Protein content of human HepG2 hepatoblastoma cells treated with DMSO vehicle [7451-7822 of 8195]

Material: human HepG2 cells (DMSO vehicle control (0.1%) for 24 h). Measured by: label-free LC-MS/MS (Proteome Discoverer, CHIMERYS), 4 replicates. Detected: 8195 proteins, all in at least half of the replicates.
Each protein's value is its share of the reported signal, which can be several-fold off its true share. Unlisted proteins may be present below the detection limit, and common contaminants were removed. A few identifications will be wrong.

7451. MYNN	0.75 ppm
7452. DUSP6	0.75 ppm
7453. CHN2	0.75 ppm
7454. NPHP3	0.75 ppm
7455. APOBEC3G	0.75 ppm
7456. SMAD1	0.74 ppm
7457. ASTE1	0.74 ppm
7458. RBBP8	0.74 ppm
7459. RPL36A	0.74 ppm
7460. ZNF385B	0.74 ppm
7461. SLC35F2	0.74 ppm
7462. RAB3IL1	0.74 ppm
7463. NIPA2	0.74 ppm
7464. FBXL3	0.74 ppm
7465. CSGALNACT2	0.73 ppm
7466. ANP32D	0.73 ppm
7467. RFNG	0.73 ppm
7468. NEMP1	0.72 ppm
7469. PRKD3	0.72 ppm
7470. LARGE2	0.72 ppm
7471. NPC1L1	0.72 ppm
7472. OSMR	0.72 ppm
7473. TRPT1	0.72 ppm
7474. FOSL2	0.72 ppm
7475. NEIL2	0.72 ppm
7476. PSMC3IP	0.72 ppm
7477. PAPSS2	0.72 ppm
7478. CD22	0.72 ppm
7479. NFYA	0.71 ppm
7480. LRRC14	0.71 ppm
7481. WHR1	0.71 ppm
7482. ASNSD1	0.71 ppm
7483. CPEB4	0.71 ppm
7484. ZNF276	0.71 ppm
7485. ARFGEF3	0.71 ppm
7486. BOLA1	0.71 ppm
7487. BCORL1	0.7 ppm
7488. ZEB1	0.7 ppm
7489. SNX18	0.7 ppm
7490. AKT3	0.7 ppm
7491. STEAP2	0.7 ppm
7492. CRYBG2	0.7 ppm
7493. SPRED1	0.69 ppm
7494. MEF2D	0.69 ppm
7495. C2CD2L	0.69 ppm
7496. FBXW4	0.69 ppm
7497. MDM2	0.69 ppm
7498. PIK3CD	0.69 ppm
7499. EFEMP1	0.69 ppm
7500. TMEM39B	0.69 ppm
7501. OTUD6B	0.69 ppm
7502. OCC1	0.68 ppm
7503. TAF9B	0.68 ppm
7504. DESI1	0.68 ppm
7505. AFF1	0.68 ppm
7506. SMPD1	0.68 ppm
7507. PKD2	0.68 ppm
7508. FBXW2	0.68 ppm
7509. ZNF316	0.68 ppm
7510. JUND	0.68 ppm
7511. MLLT3	0.68 ppm
7512. TCEAL1	0.67 ppm
7513. MOCS2	0.67 ppm
7514. SNUPN	0.67 ppm
7515. RNF10	0.67 ppm
7516. GGT5	0.67 ppm
7517. KIF1A	0.67 ppm
7518. ABCA2	0.67 ppm
7519. BMP1	0.67 ppm
7520. RTEL1	0.66 ppm
7521. KDM6B	0.66 ppm
7522. BBS1	0.66 ppm
7523. PHF19	0.66 ppm
7524. G2E3	0.66 ppm
7525. NPRL3	0.66 ppm
7526. LNX2	0.66 ppm
7527. AMD1	0.66 ppm
7528. ATN1	0.65 ppm
7529. RECK	0.65 ppm
7530. DENND4B	0.65 ppm
7531. FEZ2	0.65 ppm
7532. ARHGAP23	0.65 ppm
7533. SECISBP2L	0.65 ppm
7534. FAM241B	0.65 ppm
7535. SLC35C2	0.65 ppm
7536. CCDC91	0.65 ppm
7537. SNAPC1	0.65 ppm
7538. RBM23	0.64 ppm
7539. SIKE1	0.64 ppm
7540. GLMP	0.64 ppm
7541. IFT172	0.64 ppm
7542. MAGEA1	0.64 ppm
7543. TUSC3	0.64 ppm
7544. MAGEA11	0.64 ppm
7545. CDT1	0.63 ppm
7546. DGKZ	0.63 ppm
7547. LTO1	0.63 ppm
7548. ORAI1	0.63 ppm
7549. FAM20C	0.63 ppm
7550. NEK4	0.63 ppm
7551. MIGA2	0.63 ppm
7552. NACC2	0.62 ppm
7553. CCM2	0.62 ppm
7554. SYNGR1	0.62 ppm
7555. FAHD2B	0.62 ppm
7556. MBNL1	0.62 ppm
7557. ITPRIPL1	0.62 ppm
7558. SCAPER	0.62 ppm
7559. MSANTD2	0.62 ppm
7560. RESF1	0.62 ppm
7561. POLR2M	0.61 ppm
7562. KLHL26	0.61 ppm
7563. OGFRL1	0.61 ppm
7564. AGTPBP1	0.61 ppm
7565. BEND7	0.61 ppm
7566. FBXO45	0.61 ppm
7567. GPBP1	0.61 ppm
7568. BIRC5	0.61 ppm
7569. TBC1D31	0.61 ppm
7570. DES	0.6 ppm
7571. SPP1	0.6 ppm
7572. E2F3	0.6 ppm
7573. REST	0.6 ppm
7574. ZNF655	0.6 ppm
7575. ELK3	0.6 ppm
7576. REL	0.6 ppm
7577. GPBP1L1	0.6 ppm
7578. MRTFA	0.59 ppm
7579. DGKQ	0.59 ppm
7580. TNIP1	0.59 ppm
7581. CEP72	0.59 ppm
7582. SIVA1	0.59 ppm
7583. RECQL4	0.59 ppm
7584. MTMR3	0.59 ppm
7585. CLOCK	0.58 ppm
7586. IGFBP7	0.58 ppm
7587. HDAC10	0.58 ppm
7588. FRMD5	0.58 ppm
7589. ABHD2	0.58 ppm
7590. PHF21A	0.58 ppm
7591. PDCD2L	0.58 ppm
7592. KLF3	0.58 ppm
7593. RAD51AP1	0.58 ppm
7594. USP9Y	0.58 ppm
7595. BCL7B	0.58 ppm
7596. ZFYVE27	0.57 ppm
7597. KBTBD4	0.57 ppm
7598. ADAP1	0.57 ppm
7599. CCDC77	0.57 ppm
7600. KLHDC3	0.57 ppm
7601. PEX10	0.57 ppm
7602. FBXW9	0.57 ppm
7603. ABLIM3	0.57 ppm
7604. ESCO1	0.57 ppm
7605. S100A11	0.56 ppm
7606. GLI4	0.56 ppm
7607. ZNRF3	0.56 ppm
7608. CD33	0.56 ppm
7609. KMT5B	0.56 ppm
7610. NOS3	0.56 ppm
7611. PLEKHA2	0.56 ppm
7612. PTPRE	0.56 ppm
7613. CTAGE1	0.56 ppm
7614. SMURF1	0.55 ppm
7615. ERICH1	0.55 ppm
7616. GEN1	0.55 ppm
7617. STMN3	0.55 ppm
7618. SLC38A4	0.55 ppm
7619. FHOD3	0.55 ppm
7620. TMEM131L	0.54 ppm
7621. C1orf122	0.54 ppm
7622. ACACB	0.54 ppm
7623. YOD1	0.54 ppm
7624. CYLD	0.54 ppm
7625. APLF	0.54 ppm
7626. FBXO5	0.54 ppm
7627. CD274	0.54 ppm
7628. TMEM67	0.54 ppm
7629. TENM4	0.53 ppm
7630. ILRUN	0.53 ppm
7631. CHML	0.53 ppm
7632. IFIT3	0.53 ppm
7633. ADD2	0.53 ppm
7634. UBE3D	0.53 ppm
7635. MYSM1	0.53 ppm
7636. USP37	0.53 ppm
7637. MAPK12	0.53 ppm
7638. MUC19	0.53 ppm
7639. HYCC2	0.53 ppm
7640. PTBP2	0.53 ppm
7641. PIGH	0.53 ppm
7642. SLC25A28	0.53 ppm
7643. GPC4	0.52 ppm
7644. DNAH17	0.52 ppm
7645. NPHP4	0.52 ppm
7646. NDFIP2	0.52 ppm
7647. KAZN	0.52 ppm
7648. IFT70B	0.52 ppm
7649. NGFR	0.52 ppm
7650. TINAGL1	0.52 ppm
7651. PTP4A2	0.52 ppm
7652. ENTR1	0.51 ppm
7653. MZT2B	0.51 ppm
7654. SETD5	0.51 ppm
7655. SELENOS	0.51 ppm
7656. SESN1	0.51 ppm
7657. MKRN1	0.51 ppm
7658. SUSD5	0.51 ppm
7659. NBPF8	0.51 ppm
7660. LTBR	0.51 ppm
7661. TRMT2B	0.51 ppm
7662. DPP7	0.5 ppm
7663. RABL2A	0.5 ppm
7664. TENM3	0.5 ppm
7665. BRMS1	0.5 ppm
7666. ACAP3	0.5 ppm
7667. TMEM50A	0.5 ppm
7668. ATP1A4	0.5 ppm
7669. CDPF1	0.49 ppm
7670. GRK5	0.49 ppm
7671. JOSD1	0.49 ppm
7672. TRDMT1	0.49 ppm
7673. RNF6	0.49 ppm
7674. SCML1	0.49 ppm
7675. ZDHHC21	0.49 ppm
7676. KPNA5	0.49 ppm
7677. PLIN4	0.49 ppm
7678. PHLPP2	0.49 ppm
7679. NUMBL	0.49 ppm
7680. PLEKHF1	0.49 ppm
7681. MCOLN1	0.49 ppm
7682. DNAJC15	0.49 ppm
7683. PGM2L1	0.49 ppm
7684. FTH1	0.49 ppm
7685. ATP8B2	0.48 ppm
7686. TMCO6	0.48 ppm
7687. WDTC1	0.48 ppm
7688. RNASEL	0.48 ppm
7689. KLHL5	0.48 ppm
7690. ZBTB20	0.48 ppm
7691. RAB3A	0.48 ppm
7692. SENP6	0.48 ppm
7693. PKNOX1	0.48 ppm
7694. FAR2	0.47 ppm
7695. CDC42EP2	0.47 ppm
7696. RUFY2	0.47 ppm
7697. SSX2IP	0.47 ppm
7698. SMIM24	0.47 ppm
7699. AFAP1	0.47 ppm
7700. LENG1	0.47 ppm
7701. CD68	0.47 ppm
7702. JMY	0.47 ppm
7703. SSC4D	0.47 ppm
7704. STYX	0.47 ppm
7705. MAP7	0.47 ppm
7706. IFT22	0.47 ppm
7707. MED26	0.46 ppm
7708. HYAL1	0.46 ppm
7709. ZSWIM5	0.46 ppm
7710. ETS1	0.46 ppm
7711. ASIC1	0.46 ppm
7712. HAUS1	0.46 ppm
7713. ITGB3BP	0.46 ppm
7714. CCDC186	0.46 ppm
7715. ARSK	0.46 ppm
7716. LPXN	0.46 ppm
7717. SNTA1	0.45 ppm
7718. FBXO9	0.45 ppm
7719. PLEKHA3	0.45 ppm
7720. GORASP1	0.45 ppm
7721. CYRIA	0.45 ppm
7722. SLC23A1	0.45 ppm
7723. SLBP	0.45 ppm
7724. GARRE1	0.45 ppm
7725. USP20	0.45 ppm
7726. PRR3	0.44 ppm
7727. INO80D	0.44 ppm
7728. MAPKAP1	0.44 ppm
7729. ATXN1	0.44 ppm
7730. PACS2	0.44 ppm
7731. ZFP62	0.44 ppm
7732. RBMS2	0.44 ppm
7733. ITPKB	0.44 ppm
7734. TRAF3IP1	0.43 ppm
7735. CNTROB	0.43 ppm
7736. FAT3	0.43 ppm
7737. ACY3	0.43 ppm
7738. ARHGAP32	0.43 ppm
7739. RLIM	0.42 ppm
7740. TRIM38	0.42 ppm
7741. ZBTB5	0.42 ppm
7742. ADGRG1	0.42 ppm
7743. ZBTB17	0.42 ppm
7744. PCGF3	0.42 ppm
7745. SEMA6A	0.42 ppm
7746. CAMK4	0.42 ppm
7747. PCOLCE	0.42 ppm
7748. DUSP4	0.42 ppm
7749. CENPM	0.42 ppm
7750. GCNT1	0.42 ppm
7751. SPIRE1	0.41 ppm
7752. FANCE	0.41 ppm
7753. PPRC1	0.41 ppm
7754. ATXN7	0.41 ppm
7755. BICC1	0.41 ppm
7756. FAAP100	0.41 ppm
7757. KIAA0753	0.41 ppm
7758. MICA	0.41 ppm
7759. DENND6A	0.41 ppm
7760. FGFRL1	0.41 ppm
7761. KIAA0586	0.41 ppm
7762. SESN2	0.4 ppm
7763. E4F1	0.4 ppm
7764. BTBD1	0.4 ppm
7765. ITGA4	0.4 ppm
7766. PLEKHB2	0.4 ppm
7767. MBOAT2	0.4 ppm
7768. PIEZO2	0.4 ppm
7769. MZT2A	0.39 ppm
7770. CIC	0.39 ppm
7771. KLHL25	0.39 ppm
7772. GPANK1	0.39 ppm
7773. ANKIB1	0.39 ppm
7774. TEAD1	0.39 ppm
7775. CRTC2	0.39 ppm
7776. POLE4	0.39 ppm
7777. ST3GAL4	0.39 ppm
7778. ZBED5	0.39 ppm
7779. MTBP	0.39 ppm
7780. MYH11	0.39 ppm
7781. TUBE1	0.39 ppm
7782. SREBF1	0.39 ppm
7783. ZNF335	0.39 ppm
7784. SLC25A38	0.38 ppm
7785. ZKSCAN2	0.38 ppm
7786. C15orf39	0.38 ppm
7787. INO80E	0.38 ppm
7788. SLC16A6	0.38 ppm
7789. TEPSIN	0.38 ppm
7790. HNF1B	0.38 ppm
7791. ZNF483	0.38 ppm
7792. CDK16	0.38 ppm
7793. RAVER2	0.38 ppm
7794. RIN3	0.38 ppm
7795. SERPINB8	0.38 ppm
7796. ASXL1	0.38 ppm
7797. ITFG2	0.37 ppm
7798. MAP3K2	0.37 ppm
7799. EPHX4	0.37 ppm
7800. PAAT	0.37 ppm
7801. SLC30A10	0.37 ppm
7802. SCLT1	0.37 ppm
7803. BHLHE40	0.37 ppm
7804. MORC4	0.37 ppm
7805. C2orf76	0.37 ppm
7806. RAB15	0.37 ppm
7807. FGD1	0.37 ppm
7808. FUT11	0.37 ppm
7809. ATF1	0.37 ppm
7810. ZMIZ2	0.37 ppm
7811. GPATCH2	0.37 ppm
7812. TEDC1	0.36 ppm
7813. TOP1MT	0.36 ppm
7814. BCAS1	0.36 ppm
7815. RAB3IP	0.36 ppm
7816. AMIGO2	0.36 ppm
7817. GSTT2	0.36 ppm
7818. WDR35	0.36 ppm
7819. ARHGAP31	0.36 ppm
7820. ATXN7L2	0.36 ppm
7821. RPGR	0.36 ppm
7822. MUTYH	0.36 ppm